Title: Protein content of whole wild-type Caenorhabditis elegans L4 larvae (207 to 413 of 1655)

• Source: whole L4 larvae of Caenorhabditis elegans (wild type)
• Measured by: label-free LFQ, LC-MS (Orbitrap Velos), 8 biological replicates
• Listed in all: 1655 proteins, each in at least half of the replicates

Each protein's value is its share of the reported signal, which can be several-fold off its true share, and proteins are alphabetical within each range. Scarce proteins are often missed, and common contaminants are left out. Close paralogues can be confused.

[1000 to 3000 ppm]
• acer-1, Acetyl-CoA hydrolase
• asp-3, Aspartic protease 3
• cct-2, T-complex protein 1 subunit beta
• cct-3, T-complex protein 1 subunit gamma
• cct-4, T-complex protein 1 subunit delta
• cct-7, T-complex protein 1 subunit eta
• cpn-3, Calponin-homology (CH) domain-containing protein
• cyc-2.1, Cytochrome c 2.1
• dld-1, Dihydrolipoyl dehydrogenase, mitochondrial
• gdi-1, Rab GDP dissociation inhibitor
• lec-2, Galectin
• ola-1, Obg-like ATPase 1
• pes-9, Peptidase M20 dimerisation domain-containing protein
• rps-21, Small ribosomal subunit protein eS21
• rps-26, Small ribosomal subunit protein eS26
• tufm-1, Elongation factor Tu, mitochondrial

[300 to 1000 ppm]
• aars-2, Alanine--tRNA ligase, cytoplasmic
• abcf-2, ABC transporter domain-containing protein
• acaa-2, 3-ketoacyl-CoA thiolase, mitochondrial
• acbp-1, Acyl-CoA-binding protein homolog 1
• acly-1, Probable ATP-citrate synthase
• acp-6, Histidine phosphatase family protein
• alh-9, Putative aldehyde dehydrogenase family 7 member A1 homolog
• arf-5, ADP-ribosylation factor
• asg-2, Probable ATP synthase subunit g 2, mitochondrial
• asp-2, Peptidase A1 domain-containing protein
• asp-6, Aspartic protease 6
• atn-1, Alpha-actinin, sarcomeric
• bckd-1A, 2-oxoisovalerate dehydrogenase subunit alpha, mitochondrial
• C07D8.6, NADP-dependent oxidoreductase domain-containing protein
• C18B2.5, G domain-containing protein
• C32F10.8, alanine transaminase
• C35B1.5, Thioredoxin domain-containing protein
• calu-1, Reticulocalbin-3
• cct-1, T-complex protein 1 subunit alpha
• cct-5, T-complex protein 1 subunit epsilon
• cct-6, T-complex protein 1 subunit zeta
• CELE_F44E5.1, ATP synthase subunit e, mitochondrial
• CELE_F44E7.4, Insulin-degrading enzyme
• CELE_F49E2.5, Nucleolar protein 16
• CELE_K08D12.3, CCHC-type domain-containing protein
• CELE_R04F11.2, ATP synthase F(0) complex subunit e, mitochondrial
• CELE_R09E12.9, DUF4440 domain-containing protein
• CELE_T02G5.7, Acetyl-CoA C-acetyltransferase
• CELE_T02H6.11, Cytochrome b-c1 complex subunit 7
• CELE_T19B10.2, DUF19 domain-containing protein
• CELE_Y22D7AL.10, 10 kDa heat shock protein, mitochondrial
• CELE_Y37E3.17, Dimethylglycine dehydrogenase, mitochondrial
• CELE_Y71F9AL.9, CUE domain-containing protein
• cey-4, CSD domain-containing protein
• clec-63, C-type LECtin
• clu-1, Clustered mitochondria protein homolog
• cmd-1, Calmodulin
• copa-1, Coatomer subunit alpha
• copb-1, Coatomer subunit beta
• copg-1, Probable coatomer subunit gamma
• cox-4, Cytochrome c oxidase subunit 4
• cox-5A, Cytochrome c oxidase subunit 5A, mitochondrial
• cox-6A, Cytochrome c oxidase subunit 6A, mitochondrial
• cpl-1, Cathepsin L-like
• cpr-5, Cathepsin B-like cysteine proteinase 5
• cri-3, Conserved regulator of innate immunity protein 3
• cth-2, Putative cystathionine gamma-lyase 2
• ctsa-1.1, Serine carboxypeptidase ctsa-1.1
• ctsa-2, Carboxypeptidase
• cyn-5, Peptidyl-prolyl cis-trans isomerase 5
• cysl-2, Bifunctional L-3-cyanoalanine synthase/cysteine synthase
• daf-22, Non-specific lipid-transfer protein-like 2
• dars-1, Aspartate--tRNA ligase, cytoplasmic
• dct-18, DAF-16/FOXO Controlled, germline Tumor affecting
• ddx-17, RNA helicase
• dhs-28, SCP2 domain-containing protein
• dkc-1, Putative H/ACA ribonucleoprotein complex subunit 4
• dlat-1, Dihydrolipoyllysine-residue acetyltransferase component of pyruvate dehydrogenase complex, mitochondrial
• dlst-1, Dihydrolipoyllysine-residue succinyltransferase component of 2-oxoglutarate dehydrogenase complex, mitochondrial
• dpy-11, Thioredoxin-related transmembrane protein 1
• dpy-18, Prolyl 4-hydroxylase subunit alpha-1
• dpyd-1, Dihydropyrimidine dehydrogenase [NADP(+)]
• ears-1, glutamate--tRNA ligase
• egl-45, Eukaryotic translation initiation factor 3 subunit A
• eif-2gamma, protein-synthesizing GTPase
• eif-3.C, Eukaryotic translation initiation factor 3 subunit C
• exc-15, NADP-dependent oxidoreductase domain-containing protein
• F09B12.3, Putative phospholipase B-like 2
• F09E5.3, Putative deoxyribose-phosphate aldolase
• F37C4.5, Protein F37C4.5
• far-2, Fatty-acid and retinol-binding protein 2
• fbp-1, Fructose-1,6-bisphosphatase isozyme 2
• fipr-21, FIP (Fungus-Induced Protein) Related
• fkb-2, Peptidyl-prolyl cis-trans isomerase
• fkb-5, Peptidyl-prolyl cis-trans isomerase
• ftn-2, Ferritin
• fum-1, Probable fumarate hydratase, mitochondrial
• gars-1, Glycine--tRNA ligase
• gcn-1, TOG domain-containing protein
• gcst-1, Aminomethyltransferase
• gldc-1, Glycine cleavage system P protein
• gln-3, Glutamine synthetase
• glp-4, Valine--tRNA ligase
• got-1.2, Aspartate aminotransferase, cytoplasmic
• gpi-1, Glucose-6-phosphate isomerase
• gsp-2, Serine/threonine-protein phosphatase PP1-beta
• gsr-1, Glutathione reductase, mitochondrial
• gst-36, Probable glutathione S-transferase gst-36
• gtbp-1, Ras GTPase-activating protein-binding protein gtbp-1
• hadb-1, Probable 3-ketoacyl-CoA thiolase
• hel-1, Spliceosome RNA helicase DDX39B homolog
• hip-1, STI1 domain-containing protein
• his-3, Histone H2A
• his-72/his-71/his-2, Histone H3.3 type 2
• hpd-1, 4-hydroxyphenylpyruvate dioxygenase
• hrg-11.2, C-type LECtin
• hrg-11.3, C-type LECtin
• hrpr-1, RRM domain-containing protein
• hsp-4, Endoplasmic reticulum chaperone BiP homolog
• iars-1, Isoleucine--tRNA ligase, cytoplasmic
• idhb-1, Probable isocitrate dehydrogenase [NAD] subunit beta, mitochondrial
• ifa-1, Intermediate filament protein ifa-1
• ifc-2, Intermediate filament protein ifc-2
• immt-1, MICOS complex subunit MIC60-1
• ipgm-1, 2,3-bisphosphoglycerate-independent phosphoglycerate mutase
• irg-7, Protein irg-7
• isp-1, Cytochrome b-c1 complex subunit Rieske, mitochondrial
• K12H4.7, Putative serine protease K12H4.7
• kars-1, Lysine--tRNA ligase
• kdp-1, KASH (Klarsicht/ANC-1/Syne Homology) Domain Protein
• ketn-1, Kettin homolog
• laf-1, ATP-dependent RNA helicase laf-1
• lap-2, Putative aminopeptidase W07G4.4
• lea-1, Plant Late Embryo Abundant (LEA) related
• lec-4, Galectin
• lec-5, Galectin
• lec-9, Galectin
• let-754, Adenylate kinase
• let-767, Very-long-chain 3-oxooacyl-coA reductase let-767
• let-805, Fibronectin type-III domain-containing protein
• lmn-1, Lamin-1
• lys-1, Lysozyme-like protein 1
• mca-3, Calcium-transporting ATPase
• msp-152/msp-49/msp-55/…, Major sperm protein 152
• mua-6, Intermediate filament protein ifa-2
• myo-5, MYOsin heavy chain structural genes
• ncs-2, Neuronal calcium sensor 2
• ndub-10, NADH dehydrogenase [ubiquinone] 1 beta subcomplex subunit 10
• nduf-11, Complex I-B14.7
• nduv-2, Probable NADH dehydrogenase [ubiquinone] flavoprotein 2, mitochondrial
• nep-17, Peptidase_M13_N domain-containing protein
• nex-1, Annexin
• nkb-1, Sodium/potassium-transporting ATPase subunit beta-1
• nra-4, Nicotinic receptor-associated protein 4
• nuo-5, NADH-ubiquinone oxidoreductase 75 kDa subunit, mitochondrial
• paa-1, Probable serine/threonine-protein phosphatase PP2A regulatory subunit
• pam-1, Puromycin-sensitive aminopeptidase
• pars-1, proline--tRNA ligase
• pat-10, EF-hand domain-containing protein
• pdha-1, Probable pyruvate dehydrogenase E1 component subunit alpha, mitochondrial
• pdhb-1, Pyruvate dehydrogenase E1 component subunit beta, mitochondrial
• pgm-2, Phosphoglucomutase-2
• phb-1, Mitochondrial prohibitin complex protein 1
• phb-2, Mitochondrial prohibitin complex protein 2
• plp-1, Transcriptional activator plp-1
• pmt-1, Phosphoethanolamine N-methyltransferase 1
• pmt-2, Phosphoethanolamine N-methyltransferase 2
• pod-2, Acetyl-CoA carboxylase
• prdx-3, Probable peroxiredoxin prdx-3
• prmt-1, Protein arginine N-methyltransferase 1
• pud-3, 5C820
• pyc-1, Pyruvate carboxylase 1
• pyk-1, Pyruvate kinase
• pyp-1, Inorganic pyrophosphatase 1
• qars-1, Probable glutamine--tRNA ligase
• rab-1, RAB family
• ran-1, GTP-binding nuclear protein ran-1
• ribo-1, Dolichyl-diphosphooligosaccharide--protein glycosyltransferase subunit 1
• rpl-31, Large ribosomal subunit protein eL31
• rpl-38, Large ribosomal subunit protein eL38
• rplp-2.2, Large ribosomal subunit protein P2
• rps-27A, Ubiquitin-like protein 1-ribosomal protein eS31 fusion protein
• rps-29, Small ribosomal subunit protein uS14
• sars-1, Probable serine--tRNA ligase, cytoplasmic
• sdhb-1, Succinate dehydrogenase [ubiquinone] iron-sulfur subunit, mitochondrial
• sec-61
• sgt-1, SGTA homodimerisation domain-containing protein
• snu-13, Small nuclear ribonucleoprotein associated homolog 13
• sqd-1, RRM domain-containing protein
• ssb-1, Lupus La protein
• sti-1, Stress-induced-phosphoprotein 1
• suca-1, Succinate--CoA ligase [ADP-forming] subunit beta, mitochondrial
• sucl-1, Succinate--CoA ligase [ADP/GDP-forming] subunit alpha, mitochondrial
• T25B9.9, 6-phosphogluconate dehydrogenase, decarboxylating
• tald-1, Transaldolase
• tars-1, Threonine--tRNA ligase, cytoplasmic
• tpi-1, Triosephosphate isomerase
• trap-4, Translocon-associated protein subunit delta
• ttn-1, Titin homolog
• txdc-12.1, Thioredoxin domain-containing protein
• uba-1, E1 ubiquitin-activating enzyme
• ucr-2.1, Peptidase_M16 domain-containing protein
• unc-22, Twitchin
• unc-27, Troponin I 2
• unc-60, Actin-depolymerizing factor 2, isoform c
• unc-70, Spectrin beta chain
• vab-10, Spectrin beta chain
• vha-10, Probable V-type proton ATPase subunit G
• vha-11, V-type proton ATPase subunit C
• vha-16, V-type proton ATPase subunit
• vha-2, V-type proton ATPase 16 kDa proteolipid subunit c 3